**ROHU_030830 (40S ribosomal protein S19) in Labeo rohita [A0A498LRA6]**

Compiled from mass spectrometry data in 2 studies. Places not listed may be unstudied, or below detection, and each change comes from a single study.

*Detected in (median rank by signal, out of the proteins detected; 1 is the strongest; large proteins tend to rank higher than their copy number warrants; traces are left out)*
• kidney — rank 340 of 820 (1 study)
• kidney (Labeo rohita with Edwardsiella tarda) — rank 320 of 660 (1 study)
• intestine — rank 620 of 2000 (1 study)